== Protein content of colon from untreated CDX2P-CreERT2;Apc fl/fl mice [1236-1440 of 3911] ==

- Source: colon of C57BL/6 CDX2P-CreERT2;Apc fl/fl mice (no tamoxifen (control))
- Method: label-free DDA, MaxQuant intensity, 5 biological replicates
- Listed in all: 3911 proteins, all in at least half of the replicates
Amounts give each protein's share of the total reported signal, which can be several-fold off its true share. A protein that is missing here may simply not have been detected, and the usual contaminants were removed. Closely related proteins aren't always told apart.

- Eif4a2 [P10630] — 72 ppm
- Col14a1 [Q80X19] — 72 ppm
- Atp5mj [P56379] — 72 ppm
- Baiap2l1 [Q9DBJ3] — 72 ppm
- Eif5b [Q05D44] — 72 ppm
- Lamc1 [P02468] — 72 ppm
- Add3 [Q9QYB5] — 72 ppm
- Gsdmd [Q9D8T2] — 72 ppm
- Plin4 [O88492] — 71 ppm
- Sf3a3 [Q9D554] — 71 ppm
- Rsl1d1 [Q8BVY0] — 71 ppm
- Ptpa [P58389] — 71 ppm
- Eps8l3 [Q91WL0] — 71 ppm
- Chordc1 [Q9D1P4] — 71 ppm
- Stt3b [Q3TDQ1] — 71 ppm
- As3mt [Q91WU5] — 71 ppm
- Aimp2 [Q8R010] — 71 ppm
- Sepsecs [Q6P6M7] — 70 ppm
- Adss2 [P46664] — 70 ppm
- Gdi1 [P50396] — 70 ppm
- Coq9 [Q8K1Z0] — 70 ppm
- Eif3d [O70194] — 70 ppm
- Magoh/Magohb [P61327] — 70 ppm
- Parp9 [Q8CAS9] — 70 ppm
- Mtrex [Q9CZU3] — 70 ppm
- Lgmn [O89017] — 70 ppm
- Smpdl3a [P70158] — 70 ppm
- Npc2 [Q9Z0J0] — 69 ppm
- Psmd14 [O35593] — 69 ppm
- Calb2 [Q08331] — 69 ppm
- Scfd1 [Q8BRF7] — 69 ppm
- Pfkm [P47857] — 69 ppm
- Ubr5 [Q80TP3] — 69 ppm
- Akr7a2 [Q8CG76] — 69 ppm
- Impdh2 [P24547] — 69 ppm
- Golph3l [Q8R088] — 68 ppm
- Naga [Q9QWR8] — 68 ppm
- Eif3g [Q9Z1D1] — 68 ppm
- Ndufs5 [Q99LY9] — 68 ppm
- Sae1 [Q9R1T2] — 68 ppm
- Ido1 [P28776] — 68 ppm
- Gimap4 [Q99JY3] — 68 ppm
- Itpr3 [P70227] — 68 ppm
- Gstm3 [P19639] — 68 ppm
- Psmd5 [Q8BJY1] — 68 ppm
- Ddah1 [Q9CWS0] — 67 ppm
- S100a6 [P14069] — 67 ppm
- Coro2a [Q8C0P5] — 67 ppm
- Ero1a [Q8R180] — 67 ppm
- Nipsnap2 [O55126] — 67 ppm
- Txndc17 [Q9CQM5] — 67 ppm
- Rbm47 [Q91WT8] — 67 ppm
- Ccdc124 [Q9D8X2] — 67 ppm
- Pals2 [Q9JLB0] — 67 ppm
- Dusp3 [Q9D7X3] — 67 ppm
- Ddx17 [Q501J6] — 67 ppm
- Hibadh [Q99L13] — 67 ppm
- Pon3 [Q62087] — 67 ppm
- Hibch [Q8QZS1] — 67 ppm
- Ap2a1 [P17426] — 66 ppm
- Rpl36 [P47964] — 66 ppm
- P01631 – Ig kappa chain V-II region 26-10 — 66 ppm
- Alad [P10518] — 66 ppm
- Ppp1r12c [Q3UMT1] — 66 ppm
- Hspg2 [Q05793] — 66 ppm
- Clybl [Q8R4N0] — 66 ppm
- Stat3 [P42227] — 66 ppm
- Ap3b1 [Q9Z1T1] — 65 ppm
- Pds5a [Q6A026] — 65 ppm
- Marcks [P26645] — 65 ppm
- Msra [Q9D6Y7] — 65 ppm
- Lamp1 [P11438] — 65 ppm
- Prkag1 [O54950] — 65 ppm
- Ruvbl1 [P60122] — 65 ppm
- Reg4 [Q9D8G5] — 65 ppm, detected in 4 of 5
- Cnn2 [Q08093] — 65 ppm
- Grpel1 [Q99LP6] — 65 ppm
- Ilf2 [Q9CXY6] — 65 ppm
- Pepd [Q11136] — 65 ppm
- Snrpe [P62305] — 65 ppm
- Pfas [Q5SUR0] — 64 ppm
- Oas1a [P11928] — 64 ppm
- Dbt [P53395] — 64 ppm
- Nqo1 [Q64669] — 64 ppm
- Mmut [P16332] — 64 ppm
- Naxe [Q8K4Z3] — 64 ppm
- Csnk2a1 [Q60737] — 64 ppm
- Gsta1/Gsta2 [P13745] — 64 ppm
- Ppp1ca [P62137] — 64 ppm
- Rap1gds1 [E9Q912] — 64 ppm
- Mtdh [Q80WJ7] — 63 ppm
- Hmgn5 [Q9JL35] — 63 ppm
- Snx1 [Q9WV80] — 63 ppm
- Chdh [Q8BJ64] — 62 ppm
- Lamp2 [P17047] — 62 ppm
- Mpc2 [Q9D023] — 62 ppm
- Dcps [Q9DAR7] — 62 ppm
- Dync1li1 [Q8R1Q8] — 62 ppm
- St6galnac6 [Q9JM95] — 62 ppm
- Atp5if1 [O35143] — 62 ppm
- G3bp2 [P97379] — 62 ppm
- Hnrnpll [Q921F4] — 62 ppm
- Ndufb4 [Q9CQC7] — 62 ppm
- Rab18 [P35293] — 62 ppm
- Ergic1 [Q9DC16] — 61 ppm
- Serhl [Q9EPB5] — 61 ppm
- Eif1/Eif1b [P48024] — 61 ppm
- Flii [Q9JJ28] — 61 ppm
- Ddx6 [P54823] — 61 ppm
- Sf1 [Q64213] — 61 ppm
- Nutf2 [P61971] — 61 ppm
- Eea1 [Q8BL66] — 61 ppm
- Slc26a3 [Q9WVC8] — 61 ppm
- Mogs [Q80UM7] — 61 ppm
- Ptpn6 [P29351] — 61 ppm
- Myo18a [Q9JMH9] — 60 ppm
- Ppp2r2a [Q6P1F6] — 60 ppm
- Asl [Q91YI0] — 60 ppm
- Tln2 [Q71LX4] — 60 ppm
- Esyt2 [Q3TZZ7] — 60 ppm
- Fubp1 [Q91WJ8] — 60 ppm
- Arfgap3 [Q9D8S3] — 60 ppm
- Cad [B2RQC6] — 59 ppm
- Mcts1 [Q9DB27] — 59 ppm
- Eif4e [P63073] — 59 ppm
- Nptn [P97300] — 59 ppm
- Tcea1 [P10711] — 59 ppm
- Prpsap1 [Q9D0M1] — 58 ppm
- Sdhd [Q9CXV1] — 58 ppm
- Srp68 [Q8BMA6] — 58 ppm
- Itga1 [Q3V3R4] — 58 ppm
- Gmfb [Q9CQI3] — 58 ppm
- Usp9x [P70398] — 58 ppm
- Tpd52l2 [Q9CYZ2] — 58 ppm
- Bphl [Q8R164] — 58 ppm
- Tradd [Q3U0V2] — 58 ppm
- Plaa [P27612] — 58 ppm
- Ptgr3 [Q8BGC4] — 58 ppm
- Fn1 [P11276] — 58 ppm
- Paics [Q9DCL9] — 58 ppm
- Timm44 [O35857] — 58 ppm
- Nop58 [Q6DFW4] — 58 ppm
- Mapk13 [Q9Z1B7] — 58 ppm
- Ush1c [Q9ES64] — 58 ppm
- Prkcd [P28867] — 57 ppm
- Thop1 [Q8C1A5] — 57 ppm
- Cd9 [P40240] — 57 ppm
- Cldn3 [Q9Z0G9] — 57 ppm
- Naa15 [Q80UM3] — 57 ppm
- Ccar2 [Q8VDP4] — 57 ppm
- Ubap2l [Q80X50] — 57 ppm
- Rab21 [P35282] — 57 ppm
- Ppm1g [Q61074] — 57 ppm
- Dcxr [Q91X52] — 57 ppm
- Llgl2 [Q3TJ91] — 57 ppm
- Gnpnat1 [Q9JK38] — 57 ppm
- Cisd3 [B1AR13] — 57 ppm
- Prrc1 [Q3UPH1] — 57 ppm
- Pof1b [Q8K4L4] — 56 ppm
- Tbca [P48428] — 56 ppm
- Ankfy1 [Q810B6] — 56 ppm
- Tpp1 [O89023] — 56 ppm
- Fabp5 [Q05816] — 56 ppm
- Scarb2 [O35114] — 56 ppm
- Diaph1 [O08808] — 56 ppm
- Sec31b [Q3TZ89] — 56 ppm
- Nrdc [Q8BHG1] — 56 ppm
- Fga [E9PV24] — 56 ppm
- Pkp2 [Q9CQ73] — 56 ppm
- Man2a1 [P27046] — 56 ppm
- Spcs3 [Q6ZWQ7] — 56 ppm
- Ndufb9 [Q9CQJ8] — 56 ppm
- Ptbp3 [Q8BHD7] — 56 ppm
- Mars1 [Q68FL6] — 55 ppm
- Dync1li2 [Q6PDL0] — 55 ppm
- Cmbl [Q8R1G2] — 55 ppm
- Mfap4 [Q9D1H9] — 55 ppm
- Col1a1 [P11087] — 55 ppm
- Sugt1 [Q9CX34] — 55 ppm
- Rcc1 [Q8VE37] — 54 ppm
- Prg2 [Q61878] — 54 ppm
- Stim1 [P70302] — 54 ppm
- Epb41l3 [Q9WV92] — 54 ppm
- Ugt1a1 [Q63886] — 54 ppm
- Cd151 [O35566] — 54 ppm
- Cdv3 [Q4VAA2] — 54 ppm
- F13a1 [Q8BH61] — 54 ppm
- Grb2 [Q60631] — 54 ppm
- Pafah1b2 [Q61206] — 53 ppm
- Bak1 [O08734] — 53 ppm
- Apool [Q78IK4] — 53 ppm
- Ttll12 [Q3UDE2] — 53 ppm
- Fam234a [Q8C0Z1] — 53 ppm
- Svs6 [Q64356] — 53 ppm, detected in 3 of 5
- Sarnp [Q9D1J3] — 53 ppm
- Gorasp2 [Q99JX3] — 53 ppm
- Sdf2l1 [Q9ESP1] — 53 ppm
- Ppp6r3 [Q922D4] — 53 ppm
- S100a9 [P31725] — 52 ppm
- Pabpn1 [Q8CCS6] — 52 ppm
- Ktn1 [Q61595] — 52 ppm
- Srprb [P47758] — 52 ppm
- Afg3l2 [Q8JZQ2] — 52 ppm
- Cops4 [O88544] — 52 ppm
- Creld2 [Q9CYA0] — 52 ppm